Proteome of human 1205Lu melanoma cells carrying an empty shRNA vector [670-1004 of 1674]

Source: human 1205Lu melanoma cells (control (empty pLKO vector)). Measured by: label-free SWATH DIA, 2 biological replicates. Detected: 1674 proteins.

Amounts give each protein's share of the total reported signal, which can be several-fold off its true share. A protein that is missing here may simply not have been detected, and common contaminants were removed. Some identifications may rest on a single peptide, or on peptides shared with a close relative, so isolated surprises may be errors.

- SUCLA2, Succinate--CoA ligase [ADP-forming] subunit beta, mitochondrial [Q9P2R7] | 0.02%
- RCC2, Protein RCC2 [Q9P258] | 0.02%
- ASPH, Aspartyl/asparaginyl beta-hydroxylase [Q12797] | 0.02%
- SSR4, Translocon-associated protein subunit delta [P51571] | 0.02%
- NCSTN, Nicastrin [Q92542] | 0.019%
- RPL36, Large ribosomal subunit protein eL36 [Q9Y3U8] | 0.019%
- PCMT1, Protein-L-isoaspartate O-methyltransferase (EC 2.1.1.77) [H7BY58] | 0.019%
- FAF2, FAS-associated factor 2 [Q96CS3] | 0.019%
- IQGAP1, Ras GTPase-activating-like protein IQGAP1 [P46940] | 0.019%
- GLOD4, Glyoxalase domain-containing protein 4 [F6TLX2] | 0.019%
- PGRMC2, Membrane-associated progesterone receptor component 2 [O15173] | 0.019%
- IPO4, Importin-4 [Q8TEX9] | 0.019%
- ME2, Malic enzyme [A0A1W2PR68] | 0.019%
- STK24, Serine/threonine-protein kinase 24 (cDNA FLJ61159, highly similar to Serine/threonine-protein kinase 24) [B4DR80] | 0.019%
- DDB1, DNA damage-binding protein 1 [Q16531] | 0.019%
- ATP5ME, ATP synthase F(0) complex subunit e, mitochondrial [P56385] | 0.019%
- NDUFS3, NADH dehydrogenase [ubiquinone] iron-sulfur protein 3, mitochondrial [O75489] | 0.019%
- AK1, Adenylate kinase isoenzyme 1 [Q5T9B7] | 0.019%
- HNRNPAB, Heterogeneous nuclear ribonucleoprotein A/B [D6RD18] | 0.019%
- BAX, Apoptosis regulator BAX [Q07812] | 0.019%
- SYNGR2, Synaptogyrin-2 [O43760] | 0.019%
- AKAP12, A-kinase anchor protein 12 [Q02952] | 0.019%
- TMED7-TICAM2, Protein TMED7-TICAM2 [A0A0A6YYA0] | 0.019%
- HSD17B12, Very-long-chain 3-oxoacyl-CoA reductase [Q53GQ0] | 0.019%
- ZYX, Zyxin [H0Y2Y8] | 0.019%
- H4C1, Histone H4 [P62805] | 0.019%
- CAVIN1, Caveolae-associated protein 1 [Q6NZI2] | 0.019%
- CTSA, Carboxypeptidase (EC 3.4.16.-) [X6R8A1] | 0.019%
- TOR1AIP1, Torsin-1A-interacting protein 1 [Q5JTV8] | 0.019%
- DIAPH1, Protein diaphanous homolog 1 [A0A140T8Z0] | 0.018%
- AKR7A2, Aflatoxin B1 aldehyde reductase member 2 [H3BLU7] | 0.018%
- PAFAH1B3, Platelet-activating factor acetylhydrolase IB subunit alpha1 [Q15102] | 0.018%
- EHD2, EH domain-containing protein 2 [Q9NZN4] | 0.018%
- PIR, Pirin [O00625] | 0.018%
- QDPR, Dihydropteridine reductase [P09417] | 0.018%
- ADSS2, Adenylosuccinate synthetase isozyme 2 [P30520] | 0.018%
- DNAJB1, DnaJ homolog subfamily B member 1 [P25685] | 0.018%
- PCYT1A, Choline-phosphate cytidylyltransferase A [C9JEJ2] | 0.018%
- PLAT, Tissue-type plasminogen activator [P00750] | 0.018%
- ACTR1A, Alpha-centractin [R4GMT0] | 0.018%
- MTDH, Protein LYRIC [Q86UE4] | 0.018%
- DNAJA1, DnaJ homolog subfamily A member 1 [P31689] | 0.018%
- UBE2I, SUMO-conjugating enzyme UBC9 [H3BPC4] | 0.018%
- AK3, GTP:AMP phosphotransferase AK3, mitochondrial [Q9UIJ7] | 0.018%
- BTF3, Transcription factor BTF3 [P20290] | 0.018%
- SIL1, Nucleotide exchange factor SIL1 [D6REA1] | 0.018%
- SRSF1, Serine/arginine-rich-splicing factor 1 (Splicing factor, arginine/serine-rich 1 (Splicing factor 2, alternate splicing factor), isoform CRA_g) [J3KTL2] | 0.018%
- ATP5F1EP2, ATP synthase subunit epsilon-like protein, mitochondrial [Q5VTU8] | 0.018%
- KPNA6, Importin subunit alpha-7 [O60684] | 0.018%
- PPA2, Inorganic pyrophosphatase 2, mitochondrial [Q9H2U2] | 0.018%
- ISYNA1, Inositol-3-phosphate synthase 1 [Q9NPH2] | 0.018%
- SORD, Sorbitol dehydrogenase [Q00796] | 0.018%
- TMEM43, Transmembrane protein 43 [Q9BTV4] | 0.018%
- CYP27A1, Sterol 26-hydroxylase, mitochondrial [Q02318] | 0.017%
- EIF5, Eukaryotic translation initiation factor 5 [P55010] | 0.017%
- PREP, Prolyl endopeptidase [P48147] | 0.017%
- PRKAR1B, cAMP-dependent protein kinase type I-beta regulatory subunit [P31321] | 0.017%
- KARS1, Lysine--tRNA ligase [Q15046] | 0.017%
- HSPA2, Heat shock-related 70 kDa protein 2 [P54652] | 0.017%
- BCAP31, B-cell receptor-associated protein 31 [P51572] | 0.017%
- TIMM50, Mitochondrial import inner membrane translocase subunit TIM50 [Q3ZCQ8] | 0.017%
- B3GAT3, Galactosylgalactosylxylosylprotein 3-beta-glucuronosyltransferase (EC 2.4.1.135) [G3V150] | 0.017%
- ATP5PD, ATP synthase peripheral stalk subunit d, mitochondrial [O75947] | 0.017%
- SNRPN, Small nuclear ribonucleoprotein-associated protein N [P63162] | 0.017%
- NAPRT, Nicotinate phosphoribosyltransferase domain containing 1, isoform CRA_d [G5E977] | 0.017%
- VMA21, Vacuolar ATPase assembly integral membrane protein VMA21 [Q3ZAQ7] | 0.017%
- IGF2BP3, Insulin-like growth factor 2 mRNA-binding protein 3 [O00425] | 0.017%
- KPNA3, Importin subunit alpha-4 [O00505] | 0.017%
- PABPC4, Polyadenylate-binding protein (PABP) [B1ANR0] | 0.017%
- KPNA4, Importin subunit alpha-3 [O00629] | 0.017%
- MPP6, Membrane protein, palmitoylated 6 (MAGUK p55 subfamily member 6), isoform CRA_a [B8ZZG1] | 0.017%
- SRSF6, Serine/arginine-rich splicing factor 6 [Q13247] | 0.017%
- DNAJC8, DnaJ homolog subfamily C member 8 [O75937] | 0.017%
- HNRNPU, Heterogeneous nuclear ribonucleoprotein U [A0A1W2PPS1] | 0.016%
- RAB2A, Ras-related protein Rab-2A [P61019] | 0.016%
- UROD, Uroporphyrinogen decarboxylase [P06132] | 0.016%
- GNS, N-acetylglucosamine-6-sulfatase (EC 3.1.6.14) (Glucosamine-6-sulfatase) [H7C3P4] | 0.016%
- TOMM70, Mitochondrial import receptor subunit TOM70 [O94826] | 0.016%
- RPL23A, 60S ribosomal protein L23a [K7ERT8] | 0.016%
- PPM1G, Protein phosphatase 1G [O15355] | 0.016%
- SERPINB6, Serpin B6 (Serpin peptidase inhibitor, clade B (Ovalbumin), member 6, isoform CRA_e) [A0A087X1N8] | 0.016%
- ATP6V1B2, V-type proton ATPase subunit B, brain isoform [P21281] | 0.016%
- PUF60, Poly(U)-binding-splicing factor PUF60 [A0A0J9YYL3] | 0.016%
- GALNT2, Polypeptide N-acetylgalactosaminyltransferase 2 [Q10471] | 0.016%
- IDE, Insulin-degrading enzyme [P14735] | 0.016%
- EIF4E, Eukaryotic translation initiation factor 4E [D6RBW1] | 0.016%
- STAU1, Double-stranded RNA-binding protein Staufen homolog 1 [Q5JW30] | 0.016%
- SLC16A3, Monocarboxylate transporter 4 [O15427] | 0.016%
- PARVA, Alpha-parvin (Parvin, alpha, isoform CRA_c) [J3KNQ4] | 0.016%
- PDCD4, Programmed cell death protein 4 [Q53EL6] | 0.016%
- AGK, Acylglycerol kinase, mitochondrial [E9PC15] | 0.016%
- DCTN2, Dynactin subunit 2 [Q13561] | 0.016%
- SLC7A5, Large neutral amino acids transporter small subunit 1 [Q01650] | 0.016%
- HK1, Hexokinase-1 [P19367] | 0.015%
- GIPC1, PDZ domain-containing protein GIPC1 [O14908] | 0.015%
- CTTN, Src substrate cortactin [Q14247] | 0.015%
- CPNE1, Copine-1 [F2Z2V0] | 0.015%
- PGP, Glycerol-3-phosphate phosphatase [A6NDG6] | 0.015%
- HSPBP1, Hsp70-binding protein 1 [Q9NZL4] | 0.015%
- SWAP70, Switch-associated protein 70 [Q9UH65] | 0.015%
- API5, Apoptosis inhibitor 5 [Q9BZZ5] | 0.015%
- SBDS, Ribosome maturation protein SBDS [A0A087X020] | 0.015%
- CYRIB, CYFIP-related Rac1 interactor B [Q9NUQ9] | 0.015%
- TWF2, Twinfilin-2 [D6RG15] | 0.015%
- IKBIP, Inhibitor of nuclear factor kappa-B kinase-interacting protein [Q70UQ0] | 0.015%
- ABHD12, Lysophosphatidylserine lipase ABHD12 [Q8N2K0] | 0.015%
- BPNT1, 3'(2'),5'-bisphosphate nucleotidase 1 [O95861] | 0.015%
- EIF5B, Eukaryotic translation initiation factor 5B [A0A087WUT6] | 0.015%
- ATP2A2, Sarcoplasmic/endoplasmic reticulum calcium ATPase 2 [P16615] | 0.015%
- SMS, Spermine synthase [P52788] | 0.015%
- NDUFB10, NADH dehydrogenase [ubiquinone] 1 beta subcomplex subunit 10 [H3BPJ9] | 0.015%
- NANS, N-acetylneuraminate-9-phosphate synthase [Q9NR45] | 0.015%
- ABI2, Abl interactor 2 [F8WAL6] | 0.015%
- TMPO, Lamina-associated polypeptide 2, isoforms beta/gamma [P42167] | 0.015%
- ABHD14A-ACY1, ABHD14A-ACY1 readthrough [A0A1B0GW23] | 0.015%
- VARS1, Valine--tRNA ligase [P26640] | 0.015%
- FAH, Fumarylacetoacetase [P16930] | 0.015%
- NDUFS2, NADH dehydrogenase [ubiquinone] iron-sulfur protein 2, mitochondrial [O75306] | 0.015%
- UBE2T, Ubiquitin-conjugating enzyme E2 T [Q9NPD8] | 0.015%
- FIS1, Mitochondrial fission 1 protein [Q9Y3D6] | 0.015%
- CD109, CD109 antigen [Q6YHK3] | 0.015%
- MRPL17, 39S ribosomal protein L17, mitochondrial [E9PKV2] | 0.014%
- NUCB2, Nucleobindin-2 [E9PKG6] | 0.014%
- HNRNPUL1, cDNA FLJ56481, highly similar to Heterogeneous nuclear ribonucleoprotein U-like protein 1 [B7Z4B8] | 0.014%
- TXN, Thioredoxin [P10599] | 0.014%
- GPS1, COP9 signalosome complex subunit 1 (G protein pathway suppressor 1, isoform CRA_b) [C9JFE4] | 0.014%
- GSTK1, Glutathione S-transferase kappa 1 [Q9Y2Q3] | 0.014%
- TBCD, Tubulin-specific chaperone D [J3KR97] | 0.014%
- PSMD1, 26S proteasome non-ATPase regulatory subunit 1 [A0A087WW66] | 0.014%
- TRAP1, Heat shock protein 75 kDa, mitochondrial [Q12931] | 0.014%
- EEF1E1, Eukaryotic translation elongation factor 1 epsilon-1 [O43324] | 0.014%
- SCARB1, SCARB1 protein (Scavenger receptor class B member 1) [B7ZKQ9] | 0.014%
- DCTN3, Dynactin subunit 3 [X6RCK5] | 0.014%
- RAB6A, Ras-related protein Rab-6A [P20340] | 0.014%
- CCDC47, PAT complex subunit CCDC47 [Q96A33] | 0.014%
- ATP6V1E1, V-type proton ATPase subunit E 1 [P36543] | 0.014%
- DPYSL3, Dihydropyrimidinase-related protein 3 [Q14195] | 0.014%
- EPRS1, Bifunctional glutamate/proline--tRNA ligase [P07814] | 0.014%
- PDHB, Pyruvate dehydrogenase E1 component subunit beta, mitochondrial [P11177] | 0.014%
- DHX15, ATP-dependent RNA helicase DHX15 [O43143] | 0.014%
- PTGFRN, Prostaglandin F2 receptor negative regulator [Q9P2B2] | 0.014%
- NAXE, NAD(P)H-hydrate epimerase [Q8NCW5] | 0.014%
- EIF3J, Eukaryotic translation initiation factor 3 subunit J [O75822] | 0.014%
- MAGOHB, Protein mago nashi homolog 2 [F5H6P7] | 0.013%
- ALDH1B1, Aldehyde dehydrogenase X, mitochondrial [P30837] | 0.013%
- MYOF, Myoferlin [Q9NZM1] | 0.013%
- SAR1B, GTP-binding protein SAR1b [D6RD69] | 0.013%
- MAPRE1, Microtubule-associated protein RP/EB family member 1 [Q15691] | 0.013%
- ANP32A, Acidic leucine-rich nuclear phosphoprotein 32 family member A [H0YN26] | 0.013%
- AGPS, Alkyldihydroxyacetonephosphate synthase, peroxisomal [O00116] | 0.013%
- CRK, Adapter molecule crk [I3L297] | 0.013%
- PICALM, Phosphatidylinositol-binding clathrin assembly protein [Q13492] | 0.013%
- EEF1A2, Elongation factor 1-alpha 2 [Q05639] | 0.013%
- HDHD5, Haloacid dehalogenase-like hydrolase domain-containing 5 [Q9BXW7] | 0.013%
- ATP1B1, Sodium/potassium-transporting ATPase subunit beta-1 [P05026] | 0.013%
- ITPA, Inosine triphosphate pyrophosphatase [Q9BY32] | 0.013%
- GPX4, Glutathione peroxidase [A0A087X2I2] | 0.013%
- YKT6, Synaptobrevin homolog YKT6 [O15498] | 0.013%
- SNX2, Sorting nexin-2 [O60749] | 0.013%
- UMPS, Uridine 5'-monophosphate synthase [P11172] | 0.013%
- U2AF2, U2 snRNP auxiliary factor large subunit [K7ENG2] | 0.013%
- HTATIP2, Oxidoreductase HTATIP2 [E9PI87] | 0.013%
- PACSIN2, Protein kinase C and casein kinase substrate in neurons protein 2 [A0A0U1RR22] | 0.013%
- SARS, Serine--tRNA ligase, cytoplasmic [Q5T5C7] | 0.013%
- CTNNA1, Catenin alpha-1 [P35221] | 0.013%
- LARS1, Leucine--tRNA ligase, cytoplasmic [Q9P2J5] | 0.013%
- CYP51A1, Lanosterol 14-alpha demethylase [Q16850] | 0.013%
- PTCD3, Small ribosomal subunit protein mS39 [Q96EY7] | 0.013%
- GCN1, Stalled ribosome sensor GCN1 [Q92616] | 0.013%
- TM9SF2, Transmembrane 9 superfamily member 2 [Q99805] | 0.013%
- SLC25A6, ADP/ATP translocase 3 [P12236] | 0.013%
- MESD, LRP chaperone MESD [Q14696] | 0.013%
- TMEM33, Transmembrane protein 33 [D6RAA6] | 0.013%
- GPC1, Glypican-1 [P35052] | 0.013%
- NAGK, N-acetyl-D-glucosamine kinase [H7C3G9] | 0.013%
- FEN1, Flap endonuclease 1 [P39748] | 0.013%
- HNRNPC, Heterogeneous nuclear ribonucleoproteins C1/C2 [G3V576] | 0.013%
- RPL21, Large ribosomal subunit protein eL21 [P46778] | 0.013%
- EZR, Ezrin [E7EQR4] | 0.012%
- PYGL, Alpha-1,4 glucan phosphorylase (EC 2.4.1.1) [E9PK47] | 0.012%
- NUDT1, Oxidized purine nucleoside triphosphate hydrolase [P36639] | 0.012%
- MRPS23, 28S ribosomal protein S23, mitochondrial [J3QLR8] | 0.012%
- SEPTIN2, Septin-2 [Q15019] | 0.012%
- CSNK2A3, Casein kinase II subunit alpha 3 [Q8NEV1] | 0.012%
- COPB2, Coatomer subunit beta' [P35606] | 0.012%
- MAGT1, Magnesium transporter protein 1 [A0A087WU53] | 0.012%
- CALD1, Caldesmon [E9PGZ1] | 0.012%
- TCEA1, Transcription elongation factor A protein 1 [A0A1W2PPZ5] | 0.012%
- ABCE1, ATP-binding cassette sub-family E member 1 [P61221] | 0.012%
- NPLOC4, Nuclear protein localization protein 4 homolog [Q8TAT6] | 0.012%
- PFDN2, Prefoldin subunit 2 [Q9UHV9] | 0.012%
- HNRNPA1, Heterogeneous nuclear ribonucleoprotein A1 [F8W6I7] | 0.012%
- UFL1, E3 UFM1-protein ligase 1 [O94874] | 0.012%
- ATP5MF-PTCD1, ATP5MF-PTCD1 readthrough [G3V325] | 0.012%
- FKBP4, Peptidyl-prolyl cis-trans isomerase FKBP4 [Q02790] | 0.012%
- PPP1CB, Serine/threonine-protein phosphatase PP1-beta catalytic subunit [P62140] | 0.012%
- SF3A1, Splicing factor 3A subunit 1 [Q15459] | 0.012%
- RAB10, Ras-related protein Rab-10 [P61026] | 0.012%
- PDXP, Chronophin [Q96GD0] | 0.012%
- SRP54, Signal recognition particle 54 kDa protein [G3V4F7] | 0.012%
- LSM3, U6 snRNA-associated Sm-like protein LSm3 [P62310] | 0.012%
- CIAPIN1, Fe-S cluster assembly protein DRE2 [H3BV90] | 0.012%
- ME1, NADP-dependent malic enzyme [P48163] | 0.012%
- SYPL1, Synaptophysin-like protein 1 [Q16563] | 0.012%
- RDX, Radixin [P35241] | 0.012%
- ITGA3, Integrin alpha-3 [P26006] | 0.012%
- SKP1, S-phase kinase-associated protein 1 [E5RJR5] | 0.012%
- DAD1, Dolichyl-diphosphooligosaccharide--protein glycosyltransferase subunit DAD1 (Oligosaccharyl transferase subunit DAD1) [F5GXX5] | 0.012%
- GNB2, Guanine nucleotide-binding protein G(I)/G(S)/G(T) subunit beta-2 [C9JXA5] | 0.012%
- FH, Fumarate hydratase, mitochondrial [P07954] | 0.012%
- NDUFB4, NADH dehydrogenase [ubiquinone] 1 beta subcomplex subunit 4 [O95168] | 0.012%
- RFC2, Replication factor C subunit 2 [P35250] | 0.012%
- AASDHPPT, L-aminoadipate-semialdehyde dehydrogenase-phosphopantetheinyl transferase [Q9NRN7] | 0.012%
- COPS4, COP9 constitutive photomorphogenic-like protein subunit 4 isoform 2 (COP9 signalosome complex subunit 4) [D6RAX7] | 0.012%
- RPL39P5, Putative ribosomal protein eL39-like 5 [Q59GN2] | 0.012%
- DNAJB11, DnaJ homolog subfamily B member 11 [Q9UBS4] | 0.012%
- GMFG, Glia maturation factor gamma [M0QYJ8] | 0.012%
- HPRT1, Hypoxanthine-guanine phosphoribosyltransferase [P00492] | 0.012%
- SRP14, Signal recognition particle 14 kDa protein [P37108] | 0.012%
- KHDRBS1, KH domain-containing, RNA-binding, signal transduction-associated protein 1 [Q07666] | 0.011%
- DUSP3, Dual specificity protein phosphatase 3 [P51452] | 0.011%
- SRP9, Signal recognition particle 9 kDa protein [P49458] | 0.011%
- EMILIN1, EMILIN-1 [Q9Y6C2] | 0.011%
- COX6C, Cytochrome c oxidase subunit 6C [P09669] | 0.011%
- EPDR1, Mammalian ependymin-related protein 1 [Q9UM22] | 0.011%
- AP2A1, AP-2 complex subunit alpha-1 [O95782] | 0.011%
- GLRX3, Glutaredoxin-3 [O76003] | 0.011%
- CLASP1, CLIP-associating protein 1 [F8WA11] | 0.011%
- SF3B1, Splicing factor 3B subunit 1 [O75533] | 0.011%
- FOXK1, Forkhead box protein K1 [P85037] | 0.011%
- PPFIBP1, Liprin-beta-1 [Q86W92] | 0.011%
- HMGCS1, Hydroxymethylglutaryl-CoA synthase, cytoplasmic [Q01581] | 0.011%
- SNRPD1, Small nuclear ribonucleoprotein Sm D1 [P62314] | 0.011%
- SEC62, Translocation protein SEC62 [Q99442] | 0.011%
- C9JCJ5, Uncharacterized protein | 0.011%
- PAPSS1, Bifunctional 3'-phosphoadenosine 5'-phosphosulfate synthase 1 [O43252] | 0.011%
- RAB1A, Ras-related protein Rab-1A [P62820] | 0.011%
- S100A16, Protein S100-A16 [Q96FQ6] | 0.011%
- PPP5C, Serine/threonine-protein phosphatase 5 [P53041] | 0.011%
- DNAJC3, DnaJ homolog subfamily C member 3 [X6R9L0] | 0.011%
- IPO9, Importin-9 [Q96P70] | 0.011%
- EFTUD2, 116 kDa U5 small nuclear ribonucleoprotein component [Q15029] | 0.011%
- ERLIN2, Erlin-2 [E5RHW4] | 0.011%
- RPS29, 40S ribosomal protein S29 [A0A087WTT6] | 0.011%
- TPMT, Thiopurine S-methyltransferase [P51580] | 0.011%
- SIGMAR1, Sigma non-opioid intracellular receptor 1 [Q99720] | 0.011%
- ANP32E, Acidic leucine-rich nuclear phosphoprotein 32 family member E [E9PPH5] | 0.011%
- POFUT1, GDP-fucose protein O-fucosyltransferase 1 [Q9H488] | 0.011%
- ARHGDIA, Rho GDP-dissociation inhibitor 1 [J3QQX2] | 0.011%
- SCPEP1, Retinoid-inducible serine carboxypeptidase [Q9HB40] | 0.011%
- LYPLAL1, Lysophospholipase-like protein 1 [Q5VWZ2] | 0.011%
- GFUS, GDP-L-fucose synthase [Q13630] | 0.011%
- PTGES2, Prostaglandin E synthase 2 [Q9H7Z7] | 0.011%
- GLB1, Beta-galactosidase [E7EQ29] | 0.01%
- PGRMC1, Membrane-associated progesterone receptor component 1 [O00264] | 0.01%
- ELOB, Elongin-B (Transcription elongation factor B (SIII), polypeptide 2 (18kDa, elongin B), isoform CRA_b) [B8ZZU8] | 0.01%
- FDFT1, Squalene synthase [P37268] | 0.01%
- SYNGR1, cDNA FLJ52856, highly similar to Synaptogyrin-1 [B5MCD7] | 0.01%
- PSMC5, 26S proteasome regulatory subunit 8 [P62195] | 0.01%
- ECHS1, Enoyl-CoA hydratase, mitochondrial [P30084] | 0.01%
- HEBP1, Heme-binding protein 1 [Q9NRV9] | 0.01%
- ITGA4, Integrin alpha-4 [P13612] | 0.01%
- TOLLIP, Toll-interacting protein [Q9H0E2] | 0.01%
- GRSF1, G-rich sequence factor 1 [H0YAK1] | 0.01%
- AP2B1, AP-2 complex subunit beta [P63010] | 0.01%
- UQCRC2, Cytochrome b-c1 complex subunit 2, mitochondrial [H3BRG4] | 0.01%
- NAGA, Alpha-N-acetylgalactosaminidase [P17050] | 0.01%
- RPN2, Dolichyl-diphosphooligosaccharide--protein glycosyltransferase subunit 2 [P04844] | 0.01%
- GMPPA, Mannose-1-phosphate guanylyltransferase regulatory subunit alpha [Q96IJ6] | 0.01%
- LACTB2, Endoribonuclease LACTB2 [Q53H82] | 0.01%
- COL4A2, Collagen alpha-2(IV) chain [P08572] | 0.01%
- NAE1, NEDD8-activating enzyme E1 regulatory subunit [Q13564] | 0.01%
- SEC61G, Protein transport protein Sec61 subunit gamma [P60059] | 0.01%
- GSTT2B, Em:AP000351.3 protein (Glutathione S-transferase theta 2, isoform CRA_a) (Glutathione S-transferase theta-2B) [Q6ICJ4] | 0.01%
- EMC7, ER membrane protein complex subunit 7 [H0YDT8] | 0.01%
- VPS25, Vacuolar protein-sorting-associated protein 25 [Q9BRG1] | 0.01%
- POTEJ, POTE ankyrin domain family member J [P0CG39] | 0.01%
- LTA4H, Leukotriene A-4 hydrolase [P09960] | 0.01%
- TNC, Tenascin [J3QSU6] | 0.01%
- UBAP2L, Ubiquitin-associated protein 2-like [F8W726] | 0.01%
- VPS29, Vacuolar protein sorting-associated protein 29 (Vesicle protein sorting 29) [F8VXU5] | 0.01%
- SCP2, Sterol carrier protein 2 [P22307] | 0.01%
- OXSR1, Serine/threonine-protein kinase OSR1 [C9JIG9] | 0.01%
- SEC13, Protein SEC13 homolog [P55735] | 0.0099%
- GDF15, Growth/differentiation factor 15 [Q99988] | 0.0099%
- CPSF6, Cleavage and polyadenylation specificity factor subunit 6 [Q16630] | 0.0099%
- DHCR7, 7-dehydrocholesterol reductase [Q9UBM7] | 0.0098%
- ENAH, Protein enabled homolog [A0A0U1RRM6] | 0.0098%
- ILKAP, Integrin-linked kinase-associated serine/threonine phosphatase 2C [Q9H0C8] | 0.0098%
- COL6A1, Collagen alpha-1(VI) chain [A0A087X0S5] | 0.0097%
- CHP1, Calcineurin B homologous protein 1 [Q99653] | 0.0097%
- APEH, Acylamino-acid-releasing enzyme [C9JIF9] | 0.0097%
- PIGS, GPI-anchor transamidase component PIGS [Q96S52] | 0.0096%
- MELTF, Melanotransferrin [P08582] | 0.0096%
- TMEM214, Transmembrane protein 214 [Q6NUQ4] | 0.0096%
- SGTA, Small glutamine-rich tetratricopeptide repeat-containing protein alpha [O43765] | 0.0096%
- ATXN10, Ataxin-10 [A0A1W2PQD2] | 0.0096%
- EIF3M, Eukaryotic translation initiation factor 3 subunit M [J3KNJ2] | 0.0096%
- NDUFS1, NADH-ubiquinone oxidoreductase 75 kDa subunit, mitochondrial (cDNA FLJ60586, highly similar to NADH-ubiquinone oxidoreductase 75 kDa subunit, mitochondrial) [B4DJ81] | 0.0096%
- GALE, UDP-glucose 4-epimerase [Q5QPP4] | 0.0095%
- SELENOF, Selenoprotein F [A0A087X1G7] | 0.0095%
- CCAR2, Cell cycle and apoptosis regulator protein 2 [Q8N163] | 0.0095%
- GRB2, Growth factor receptor-bound protein 2 [P62993] | 0.0095%
- ATG3, Ubiquitin-like-conjugating enzyme ATG3 [Q9NT62] | 0.0094%
- MGLL, Monoglyceride lipase [A0A0C4DFN3] | 0.0094%
- EMC3, ER membrane protein complex subunit 3 [C9JLM9] | 0.0094%
- AP1M1, AP-1 complex subunit mu-1 [K7EJL1] | 0.0093%
- EIF2A, Eukaryotic translation initiation factor 2A [Q9BY44] | 0.0093%
- MRPS34, 28S ribosomal protein S34, mitochondrial [C9JJ19] | 0.0093%
- DFFA, DNA fragmentation factor subunit alpha [O00273] | 0.0093%
- ILK, Integrin-linked protein kinase [A0A0A0MTH3] | 0.0092%
- VASP, Vasodilator-stimulated phosphoprotein [P50552] | 0.0092%
- G3BP1, Ras GTPase-activating protein-binding protein 1 [Q13283] | 0.0092%
- TIPRL, TIP41-like protein [O75663] | 0.0092%
- UCK2, Uridine-cytidine kinase 2 [Q9BZX2] | 0.0092%
- FCRLA, Fc receptor-like A [Q7L513] | 0.0091%
- IGFBP2, Insulin-like growth factor-binding protein 2 [P18065] | 0.0091%
- ASAH1, Acid ceramidase [A0A1B0GW68] | 0.0091%
- ARFIP1, Arfaptin-1 [P53367] | 0.0091%
- S100B, Protein S100-B (S100 calcium binding protein B isoform 2) [A8MRB1] | 0.0091%
- ATP5F1D, ATP synthase F(1) complex subunit delta, mitochondrial [P30049] | 0.0091%
- UAP1, UDP-N-acetylhexosamine pyrophosphorylase [Q16222] | 0.0091%
- GCLM, Glutamate--cysteine ligase regulatory subunit [P48507] | 0.009%
- UFD1, Ubiquitin recognition factor in ER-associated degradation protein 1 [Q92890] | 0.009%
- GANAB, Neutral alpha-glucosidase AB [Q14697] | 0.009%
- EIF3B, Eukaryotic translation initiation factor 3 subunit B [P55884] | 0.009%
- TMX4, Thioredoxin-related transmembrane protein 4 [Q9H1E5] | 0.009%
- RTRAF, RNA transcription, translation and transport factor protein [Q9Y224] | 0.009%
- NME4, Nucleoside diphosphate kinase (EC 2.7.4.6) [Q4TT34] | 0.009%
- AKR1B1, Aldo-keto reductase family 1 member B1 [P15121] | 0.0089%
- NIT2, Omega-amidase NIT2 [Q9NQR4] | 0.0089%
- CYTH2, Cytohesin-2 [A0A0D9SFG6] | 0.0088%
- RANBP1, Ran-specific GTPase-activating protein [F6WQW2] | 0.0088%
- PHLDA2, Pleckstrin homology-like domain family A member 2 [Q53GA4] | 0.0088%
- ATAD3A, ATPase family AAA domain-containing protein 3A [Q9NVI7] | 0.0087%